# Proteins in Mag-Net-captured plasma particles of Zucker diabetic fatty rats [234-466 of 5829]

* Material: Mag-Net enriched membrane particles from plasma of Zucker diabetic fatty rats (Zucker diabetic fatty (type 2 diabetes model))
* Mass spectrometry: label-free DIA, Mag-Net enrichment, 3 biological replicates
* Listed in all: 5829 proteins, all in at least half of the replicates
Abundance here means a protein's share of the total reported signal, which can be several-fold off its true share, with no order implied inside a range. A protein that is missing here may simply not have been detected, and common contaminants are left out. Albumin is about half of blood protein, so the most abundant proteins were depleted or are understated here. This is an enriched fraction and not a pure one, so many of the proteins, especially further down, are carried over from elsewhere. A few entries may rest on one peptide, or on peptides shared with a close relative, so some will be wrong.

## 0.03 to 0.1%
* Ano6 (Anoctamin)
* Arpc1b (Actin-related protein 2/3 complex subunit 1B)  usual location: cytoplasm and cytoskeleton
* Arpc2 (Actin-related protein 2/3 complex subunit 2)  usual location: cytoplasm and cytoskeleton
* Arpc3 (Actin-related protein 2/3 complex subunit 3)
* Bcap31 (B-cell receptor-associated protein)
* Cand1 (Cullin-associated NEDD8-dissociated protein 1)  usual location: cytoplasm and nucleus
* Capn8 (Calpain-8)  usual location: cytoplasm and Golgi
* Capzb (F-actin-capping protein subunit beta)  usual location: cytoplasm and cytoskeleton
* Cd55 (CD55 molecule (Cromer blood group))
* Clec11a (C-type lectin domain family 11 member A)  usual location: cytoplasm and secreted
* Clec1b (C-type lectin domain family 1 member B)
* Cnn2 (Calponin)
* Cnn3 (Calponin-3)
* Colec10 (Collectin subfamily member 10)
* Comp (Cartilage oligomeric matrix protein)  usual location: secreted and extracellular space
* Copa (Coatomer subunit alpha)
* Coro1a (Coronin-1A)  usual location: cytoplasm and cytoskeleton
* Coro1b (Coronin-1B)  usual location: cytoplasm and cytoskeleton
* Coro1c (Coronin)
* Cotl1 (Coactosin-like protein)  usual location: cytoplasm and cytoskeleton
* Cox4i1 (Cytochrome c oxidase subunit 4 isoform 1, mitochondrial)  usual location: mitochondrion
* Dbnl (Drebrin-like protein)  usual location: cytoplasm and cytoskeleton
* Eno1 (Alpha-enolase)  usual location: cytoplasm and cell membrane
* Erbin (Erbb2 interacting protein)
* Fbln1 (Fibulin-1)
* Fcgbp (Fc fragment of IgG binding protein)
* Fcrl1 (Fc receptor-like 1)
* Fetub (Fetuin-B)  usual location: secreted
* Fyb1 (FYN-binding protein 1)  usual location: cytoplasm and nucleus
* Gnaz (Guanine nucleotide-binding protein G(z) subunit alpha)  usual location: membrane
* Gnb2 (Guanine nucleotide-binding protein G(I)/G(S)/G(T) subunit beta-2)  usual location: cytoplasm and perinuclear region
* Hbb (Hemoglobin subunit beta-1)
* Hp (Haptoglobin)  usual location: secreted
* Hspa2 (Heat shock-related 70 kDa protein 2)  usual location: cytoplasm and cytoskeleton
* Idh2 (Isocitrate dehydrogenase [NADP], mitochondrial)  usual location: mitochondrion
* Itgb1 (Integrin beta-1)  usual location: cell membrane and cell projection
* Kif2a (Kinesin-like protein KIF2A)  usual location: cytoplasm and cytoskeleton
* Ly6g6f (Lymphocyte antigen 6 complex locus protein G6f)  usual location: cell membrane
* Lyn (Tyrosine-protein kinase Lyn)  usual location: cell membrane and nucleus
* Map1 (T-kininogen 1)  usual location: secreted and extracellular space
* Mapre2 (Microtubule-associated protein RP/EB family member 2)  usual location: cytoplasm and cytoskeleton
* Mdh2 (Malate dehydrogenase, mitochondrial)  usual location: mitochondrion
* Mpig6b (Megakaryocyte and platelet inhibitory receptor G6b)  usual location: cell membrane
* Mt-co2 (Cytochrome c oxidase subunit 2)  usual location: mitochondrion
* Myl9 (Myosin regulatory light polypeptide 9)  usual location: cytoplasm and cytoskeleton
* Mylk (Myosin light chain kinase, smooth muscle)
* Myo1g (Myosin IG)
* Nap1l1 (Nucleosome assembly protein 1-like 1)  usual location: nucleus and melanosome
* Ncam1 (Neural cell adhesion molecule 1)  usual location: cell membrane
* Nme2 (Nucleoside diphosphate kinase B)  usual location: cytoplasm and cell projection
* Pacsin2 (Protein kinase C and casein kinase substrate in neurons 2 protein)  usual location: cytoplasm and cytoskeleton
* Pdia4 (Protein disulfide-isomerase A4)  usual location: endoplasmic reticulum and melanosome
* Pi16 (Peptidase inhibitor 16)
* Pip4k2a (Phosphatidylinositol 5-phosphate 4-kinase type-2 alpha)  usual location: cell membrane and nucleus
* Ppib (Peptidyl-prolyl cis-trans isomerase B)  usual location: endoplasmic reticulum and melanosome
* Ppif (Peptidyl-prolyl cis-trans isomerase F, mitochondrial)  usual location: mitochondrion
* Ppp2r1a (Protein phosphatase 2 scaffold subunit A alpha)
* Psmb3 (Proteasome subunit beta type-3)  usual location: cytoplasm and nucleus
* Psmb7 (Proteasome subunit beta type-7)  usual location: cytoplasm and nucleus
* Psmb8 (Proteasome subunit beta type-8)  usual location: cytoplasm and nucleus
* Psmb9 (Proteasome subunit beta type-9)  usual location: cytoplasm and nucleus
* Ptms (Parathymosin)
* Rab8a (Ras-related protein Rab-8A)  usual location: cell membrane and Golgi
* Ralb (Ras-related protein Ral-B)  usual location: cell membrane and midbody
* Rhoa (Transforming protein RhoA)  usual location: cell membrane and cytoplasm
* Rps27a (Ubiquitin-ribosomal protein eS31 fusion protein)  usual location: cytoplasm and nucleus
* RT1-CE1 (RT1 class Ia, locus A2)
* Selenop (Selenoprotein P)  usual location: secreted
* Selp (P-selectin)  usual location: cell membrane
* Serpina3k (Serine protease inhibitor A3K)  usual location: secreted
* Serpinf2 (Serpin family F member 2)
* Sytl4 (Synaptotagmin-like protein 4)  usual location: membrane and cytoplasmic vesicle
* Tmod1 (Tropomodulin-1)  usual location: cytoplasm and cytoskeleton
* Vasp (Vasodilator-stimulated phosphoprotein)
* Wdr1 (WD repeat-containing protein 1)  usual location: cytoplasm and cytoskeleton
* Ywhab (14-3-3 protein beta/alpha)  usual location: cytoplasm and melanosome

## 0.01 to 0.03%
* Abhd16a (Phosphatidylserine lipase ABHD16A)  usual location: membrane
* Actn4 (Alpha-actinin-4)  usual location: nucleus and cytoplasm
* Actr2 (Actin-related protein 2)  usual location: cytoplasm and cytoskeleton
* Actr3 (Actin-related protein 3)  usual location: cytoplasm and cytoskeleton
* Adgrf5 (Adhesion G protein-coupled receptor F5)  usual location: cell membrane
* Akap1 (A-kinase anchor protein 1, mitochondrial)  usual location: mitochondrion
* Aldh2 (Aldehyde dehydrogenase, mitochondrial)  usual location: mitochondrion
* Aldoa (Fructose-bisphosphate aldolase A)  usual location: cytoplasm and myofibril
* Angptl6 (Angiopoietin-like 6)
* Apaf1 (Apoptotic protease-activating factor 1)  usual location: cytoplasm
* Arhgap6 (Rho GTPase activating protein 6)
* Arhgdia (Rho GDP-dissociation inhibitor 1)  usual location: cytoplasm
* Arl6ip5 (PRA1 family protein 3)  usual location: endoplasmic reticulum and cell membrane
* Atp5f1c (ATP synthase F(1) complex subunit gamma, mitochondrial)  usual location: mitochondrion
* Atp5me (ATP synthase F(0) complex subunit e, mitochondrial)  usual location: mitochondrion
* Atp5mf (ATP synthase F(0) complex subunit f, mitochondrial)  usual location: mitochondrion
* C6 (Complement component C6)  usual location: secreted and target cell membrane
* Capza2 (F-actin-capping protein subunit alpha-2)
* Cavin1 (Caveolae-associated protein 1)  usual location: membrane and caveola
* Cct3 (T-complex protein 1 subunit gamma)  usual location: cytoplasm
* Cct6a (Chaperonin containing TCP1 subunit 6A)
* Cct8 (T-complex protein 1 subunit theta)
* Cd151 (CD151 antigen)  usual location: cell membrane
* Cd47 (Leukocyte surface antigen CD47)  usual location: cell membrane
* Cdc42 (Cell division control protein 42 homolog)  usual location: cell membrane and midbody
* Cfh (Complement factor H)
* Cfi (Complement factor I)  usual location: secreted and extracellular space
* Cgref1 (Cell growth regulator with EF hand domain protein 1)  usual location: secreted
* Ckb (Creatine kinase B-type)  usual location: cytoplasm and cytosol
* Clic1 (Chloride intracellular channel protein 1)  usual location: nucleus and cytoplasm
* Clta (Clathrin light chain A)  usual location: cytoplasmic vesicle membrane and membrane
* Copb1 (Coatomer subunit beta)  usual location: cytoplasm and Golgi
* Cox5b (Cytochrome c oxidase subunit 5B, mitochondrial)  usual location: mitochondrion
* Cox6c2 (Cytochrome c oxidase subunit 6C-2)  usual location: mitochondrion
* Cracd (Capping protein inhibiting regulator of actin dynamics)
* Cs (Citrate synthase, mitochondrial)  usual location: mitochondrion
* Csrp1 (Cysteine and glycine-rich protein 1)  usual location: nucleus
* Ctps1 (CTP synthase)
* Cycs (Cytochrome c, somatic)  usual location: mitochondrion
* Cyfip1 (Cytoplasmic FMR1-interacting protein)
* Daam1 (Dishevelled associated activator of morphogenesis 1)
* Dgkh (Diacylglycerol kinase)
* Diaph1 (Protein diaphanous homolog 1)  usual location: cell membrane and cell projection
* Dstn (Destrin)
* Dync1h1 (Cytoplasmic dynein 1 heavy chain 1)  usual location: cytoplasm and cytoskeleton
* Ecm1 (Extracellular matrix protein 1)  usual location: secreted and extracellular space
* Efemp2 (EGF containing fibulin extracellular matrix protein 2)
* Ehd3 (EH domain-containing protein 3)  usual location: recycling endosome membrane and cell membrane
* Eif2s1 (Eukaryotic translation initiation factor 2 subunit 1)  usual location: cytoplasm and stress granule
* Eif3c (Eukaryotic translation initiation factor 3 subunit C)  usual location: cytoplasm
* Emilin1 (Elastin microfibril interfacer 1)
* Endod1 (Endonuclease domain containing 1)
* ENSRNOG00000065670 (Ig-like domain-containing protein)
* ENSRNOG00000066004 (Tropomyosin)
* Esyt1 (Extended synaptotagmin-1)  usual location: endoplasmic reticulum and cell membrane
* F11r (Junctional adhesion molecule A)  usual location: cell junction and tight junction
* F8 (Coagulation factor VIII)
* Fbln5 (Fibulin-5)  usual location: secreted and extracellular space
* Fbn1 (Fibrillin 1)
* Fcer1g (High affinity immunoglobulin epsilon receptor subunit gamma)  usual location: cell membrane
* Fgfr1 (Fibroblast growth factor receptor 1)  usual location: cell membrane and nucleus
* Fhl1 (Four and a half LIM domains protein 1)  usual location: cytoplasm
* Flii (FLII, actin remodeling protein)
* Flt4 (Vascular endothelial growth factor receptor 3)  usual location: cell membrane and cytoplasm
* Fnbp1l (Formin-binding protein 1-like)  usual location: cytoplasm and cytoskeleton
* Frk (Tyrosine-protein kinase FRK)  usual location: cytoplasm and nucleus
* Fxr1 (RNA-binding protein FXR1)  usual location: cytoplasm and cytoplasmic ribonucleoprotein granule
* Ganab (Glucosidase II alpha subunit)
* Glycam1 (Glycosylation-dependent cell adhesion molecule 1)  usual location: cell membrane
* Gnaq (Guanine nucleotide-binding protein G(q) subunit alpha)  usual location: cell membrane and Golgi
* Gucy1a1 (Guanylate cyclase soluble subunit alpha-1)  usual location: cytoplasm
* Hadha (Trifunctional enzyme subunit alpha, mitochondrial)  usual location: mitochondrion
* Hba1 (Hemoglobin subunit alpha-1/2)
* Hk1 (Hexokinase-1)  usual location: mitochondrion and cytoplasm
* Hspa4 (Heat shock 70 kDa protein 4)  usual location: cytoplasm
* Hspd1 (60 kDa heat shock protein, mitochondrial)  usual location: mitochondrion
* Hyou1 (Hypoxia up-regulated protein 1)  usual location: endoplasmic reticulum
* Inf2 (Inverted formin 2)
* Itga6 (Integrin subunit alpha 6)
* Itgav (Integrin subunit alpha V)
* Itgax (Integrin subunit alpha X)
* Itgb2 (Integrin beta)
* Kalrn (Kalirin)  usual location: cytoplasm and cytoskeleton
* Kctd12 (Potassium channel tetramerization domain containing 12)
* Lasp1 (LIM and SH3 domain protein 1)  usual location: cytoplasm and cell cortex
* Lcp2 (Lymphocyte cytosolic protein 2)
* Lnpk (Endoplasmic reticulum junction formation protein lunapark)
* LOC100361907 (Cfh protein)
* Lrrfip2 (Leucine-rich repeat flightless-interacting protein 2)
* Masp2 (Mannan-binding lectin serine protease 2)  usual location: secreted
* Mfap4 (Microfibril-associated glycoprotein 4-like)
* Mgp (Matrix Gla protein)  usual location: secreted
* Mug2 (Murinoglobulin-2)  usual location: secreted
* Myo1c (Unconventional myosin-Ic)  usual location: cytoplasm and nucleus
* Napa (Alpha-soluble NSF attachment protein)  usual location: cell membrane
* Nbeal2 (Neurobeachin-like 2)
* Ndufa4 (NDUFA4, mitochondrial complex associated)
* Nedd4 (E3 ubiquitin-protein ligase NEDD4)  usual location: cytoplasm and nucleus
* Nlrx1 (NLR family member X1)  usual location: mitochondrion
* Npy (Pro-neuropeptide Y)  usual location: secreted and cytoplasmic vesicle
* P16391 (RT1 class I histocompatibility antigen, AA alpha chain)  usual location: membrane
* Pdcd10 (Programmed cell death protein 10)  usual location: cytoplasm and Golgi
* Pde3a (cGMP-inhibited 3',5'-cyclic phosphodiesterase 3A)  usual location: membrane and cytoplasm
* Pdlim1 (PDZ and LIM domain protein 1)  usual location: cytoplasm and cytoskeleton
* Pgk1 (Phosphoglycerate kinase 1)  usual location: cytoplasm and cytosol
* Phb1 (Prohibitin 1)  usual location: mitochondrion and nucleus
* Pkm (Pyruvate kinase PKM)  usual location: cytoplasm and nucleus
* Pltp (Phospholipid transfer protein)
* Plxdc2 (Plexin domain containing 2)
* Ppp1ca (Serine/threonine-protein phosphatase PP1-alpha catalytic subunit)  usual location: cytoplasm and nucleus
* Prdx3 (Thioredoxin-dependent peroxide reductase, mitochondrial)  usual location: mitochondrion and cytoplasm
* Prkca (Protein kinase C alpha type)  usual location: cytoplasm and cell membrane
* Prkcsh (Protein kinase C substrate 80K-H)
* Psap (Prosaposin)  usual location: lysosome and secreted
* Psmb10 (Proteasome subunit beta type-10)  usual location: cytoplasm and nucleus
* Psmb5 (Proteasome subunit beta type-5)  usual location: cytoplasm and nucleus
* Psmb6 (Proteasome subunit beta type-6)  usual location: cytoplasm and nucleus
* Ptgs1 (Prostaglandin G/H synthase 1)  usual location: microsome membrane and endoplasmic reticulum
* Ptprj (protein-tyrosine-phosphatase)
* Purb (Transcriptional regulator protein Pur-beta)  usual location: nucleus
* Pygl (Glycogen phosphorylase, liver form)  usual location: cytoplasm and cytosol
* Rab1b (Ras-related protein Rab-1B)  usual location: cytoplasm and membrane
* Rab5a (Ras-related protein Rab-5A)  usual location: cell membrane and early endosome membrane
* Rab6a (Ras-related protein Rab-6A)  usual location: Golgi and cytoplasmic vesicle
* Rab7a (Ras-related protein Rab-7a)  usual location: cytoplasmic vesicle and phagosome membrane
* Rplp2 (Large ribosomal subunit protein P2)
* Sacm1l (Phosphatidylinositol-3-phosphatase SAC1)  usual location: endoplasmic reticulum and Golgi
* Scamp5 (Secretory carrier-associated membrane protein 5)  usual location: cell membrane and Golgi
* Septin7 (Septin-7)  usual location: cytoplasm and chromosome
* Serpina3n (Serine protease inhibitor A3N)  usual location: secreted
* Serpinb10 (Serpin B10)  usual location: nucleus and cytoplasm
* Slc14a1 (Urea transporter 1)  usual location: cell membrane and basolateral cell membrane
* Slc25a4 (ADP/ATP translocase 1)  usual location: mitochondrion and membrane
* Smpdl3b (Acid sphingomyelinase-like phosphodiesterase)
* Snd1 (Staphylococcal nuclease domain-containing protein 1)  usual location: cytoplasm and nucleus
* Sparcl1 (SPARC-like protein 1)  usual location: secreted and extracellular space
* Src (Proto-oncogene tyrosine-protein kinase Src)  usual location: cell membrane and mitochondrion
* Srgn (Serglycin)  usual location: cytoplasmic granule and cytolytic granule
* Srrm2 (Serine/arginine repetitive matrix 2)
* Stim1 (Stromal interaction molecule 1)  usual location: cell membrane and endoplasmic reticulum
* Stxbp2 (Syntaxin-binding protein 2)
* Tbxas1 (Thromboxane-A synthase)  usual location: endoplasmic reticulum
* Tcp1 (T-complex protein 1 subunit alpha)  usual location: cytoplasm and cytosol
* Tecr (Very-long-chain enoyl-CoA reductase)  usual location: endoplasmic reticulum
* Tfpi (Tissue factor pathway inhibitor)  usual location: secreted
* Tgfbi (Transforming growth factor, beta induced)
* Tmod3 (Tropomodulin 3)
* Tspan9 (Tetraspanin)
* Tuba1a/Tuba3a (Tubulin alpha-1A chain)  usual location: cytoplasm and cytoskeleton
* Txn (Thioredoxin)  usual location: nucleus and cytoplasm
* Unc13d (Protein unc-13 homolog D)  usual location: cytoplasm and membrane
* Usp5 (Ubiquitin carboxyl-terminal hydrolase)
* Utrn (Utrophin)  usual location: postsynaptic cell membrane and cytoplasm
* Vapa (Vesicle-associated membrane protein-associated protein A)  usual location: endoplasmic reticulum and cell membrane
* Vdac1 (Non-selective voltage-gated ion channel VDAC1)  usual location: mitochondrion and cell membrane
* Wdr44 (WD repeat-containing protein 44)  usual location: cytoplasm and cytosol
* Wipf1 (WAS/WASL-interacting protein family member 1)  usual location: cytoplasmic vesicle and cytoplasm